== TIMP3 (Metalloproteinase inhibitor 3), Sus scrofa ==

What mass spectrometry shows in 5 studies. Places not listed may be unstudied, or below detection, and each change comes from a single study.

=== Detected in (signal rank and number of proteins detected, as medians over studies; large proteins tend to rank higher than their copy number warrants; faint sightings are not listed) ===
  articular cartilage [#290 of 520 (1 study)]
  IPEC-J2 cells (Sus scrofa with Salmonella enterica) [#1100 of 2100 (1 study)]
  pituitary gland [#2700 of 6400 (1 study)]
  anterior pituitary cells [#3600 of 6400 (1 study)]
  lung [#3800 of 6100 (1 study)]